## Uncharacterized protein (A0A287TKM2) in Hordeum vulgare

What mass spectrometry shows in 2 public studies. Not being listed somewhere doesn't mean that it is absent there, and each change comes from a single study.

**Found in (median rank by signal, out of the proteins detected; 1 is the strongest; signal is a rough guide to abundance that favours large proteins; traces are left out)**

* shoot: rank 900 of 1800 (1 study)
* root: rank 1300 of 1900 (1 study)
* root tip: rank 2100 of 3900 (1 study)

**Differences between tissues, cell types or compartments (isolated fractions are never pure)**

* shoot vs root, untreated, in Hordeum vulgare: 1.9x higher (n=3)